bdlA (Biofilm dispersion protein BdlA) in Pseudomonas aeruginosa

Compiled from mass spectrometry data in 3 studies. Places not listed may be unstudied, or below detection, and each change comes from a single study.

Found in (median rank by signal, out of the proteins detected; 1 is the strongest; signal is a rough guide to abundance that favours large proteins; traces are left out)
* cultured cells (Pseudomonas aeruginosa with Pseudomonas phage phiKZ) | rank 860 of 3300 (1 study)
* cultured cells (Pseudomonas aeruginosa with Pseudomonas phage WCHPA-P1) | rank 1800 of 3400 (1 study)

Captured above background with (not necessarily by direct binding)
* probe-labelled, biotin-enriched proteins from Pseudomonas aeruginosa PAO1 cells | heme probe IW39 vs DMSO, cells grown in minimal medium | 3.3× (n=4)